Title: Metabolites in conditioned culture medium of chronically stimulated human B7-H3 CAR-T cells

Human T cells engineered with a chimeric antigen receptor against B7-H3 were repeatedly restimulated through their T cell receptor with anti-CD3/CD28 beads for 10–14 days, a common laboratory model of T cell exhaustion. The cells were grown in RPMI with 10% fetal bovine serum and IL-2, and the medium they had conditioned over three days was collected and profiled by hydrophilic-interaction LC-MS. Cells came from two blood donors. The study's wider interest is CD38, an NAD+-consuming ectoenzyme that rises on exhausted T cells.

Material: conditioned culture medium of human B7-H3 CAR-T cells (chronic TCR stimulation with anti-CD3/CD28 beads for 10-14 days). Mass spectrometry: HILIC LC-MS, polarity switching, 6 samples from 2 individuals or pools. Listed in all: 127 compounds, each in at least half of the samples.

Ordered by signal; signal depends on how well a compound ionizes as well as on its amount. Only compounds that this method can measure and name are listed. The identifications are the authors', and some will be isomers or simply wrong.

1. Arginine
2. Isoleucine
3. Glutamine
4. Leucine
5. Phenylalanine
6. Creatine
7. Methionine
8. Pyridoxine
9. Nicotinamide
10. Glutamic acid
11. Tyrosine
12. Glycerophosphocholine
13. Lysine
14. Carnitine
15. Valine
16. Tryptophan
17. Methionine sulfoxide
18. Cystine
19. Proline
20. Palmitic acid
21. 3-Methylhistidine
22. Threonine
23. Asparagine
24. 2-Hydroxyglutaric acid
25. 3-Methyl-2-oxovaleric acid
26. myo-Inositol
27. Aspartic acid
28. Asymmetric dimethylarginine
29. Phosphocholine
30. Histidine
31. Thymidine
32. Citrulline
33. CAR 2:0
34. Alanine
35. Glucose
36. Pantothenic acid
37. Serine
38. Oxalic acid
39. Sorbitol
40. CAR 3:0
41. Malic acid
42. Creatinine
43. Pyruvic acid
44. Cytosine
45. CAR 4:0
46. Carnosine
47. Xanthine
48. 2-Aminoadipic acid
49. Ornithine
50. Succinic acid
51. Cytidine
52. Hypoxanthine
53. Deoxycarnitine
54. 4-Guanidinobutanoic acid
55. Pyridoxal
56. Biotin
57. Itaconic acid
58. Glyceric acid
59. Gluconic acid
60. Pipecolic acid
61. GABA
62. Pyroglutamic acid
63. Glycine
64. Kynurenine
65. Mannose or Tagatose
66. 4-Acetamidobutanoic acid
67. 3-Hydroxyisobutyric acid
68. Guanidoacetic acid
69. 4-Pyridoxic acid
70. Galactosamine
71. Uridine
72. Mannosamine
73. Uracil
74. 2-Hydroxybutyric acid
75. N-Acetyllysine
76. beta-Alanine
77. Deoxyadenosine
78. Guanine
79. Folic acid
80. Riboflavin
81. Uric acid
82. Indolelactic acid
83. Hydroxyproline or 5-Aminolevulinic acid
84. Sarcosine
85. Galactaric acid
86. Fumaric acid
87. Glucose 6-phosphate
88. 1-Methyladenosine
89. Homocitrulline
90. Trigonelline
91. Argininosuccinic acid
92. Anserine
93. 2-Oxobutyric acid
94. Fructose 6-phosphate or Glucose 1-phosphate
95. Guanidinosuccinic acid
96. Threitol or Erythritol
97. N-Methylglutamic acid
98. Indoxyl sulfate
99. trans-Urocanic acid
100. 2-Oxoglutaric acid
101. N-Formylmethionine
102. Quinolinic acid
103. Tartaric acid
104. Deoxyuridine
105. CMP
106. 5'-Methylthioadenosine
107. 3-Methylhistamine
108. 1-Methylhistidine
109. N-Acetylgalactosamine
110. 3-Phosphoglyceric acid
111. Deoxycytidine
112. N-Methylaspartic acid
113. Glycerol 3-phosphate
114. Anthranilic acid
115. Sedoheptulose 7-phosphate
116. Kynurenic acid
117. IMP
118. N-Acetylaspartic acid
119. O-Succinylhomoserine
120. N-Acetylphenylalanine
121. Cystathionine
122. Phosphoenolpyruvic acid
123. Ribose 1-phosphate
124. N-Acetylmethionine
125. ADP-ribose
126. S-Adenosylmethionine
127. Glucosamine 6-phosphate

The top of the list is dominated by components of the culture medium itself, led by arginine and followed by glutamine, branched-chain and aromatic amino acids and the vitamins pyridoxine and nicotinamide. Spent medium therefore mixes what remains of the fresh medium and serum with what the cells released or consumed. Cell-derived products such as carnitine and short-chain acylcarnitines, nucleosides and kynurenine appear at much lower levels. The six replicates are technical repeats from two donors.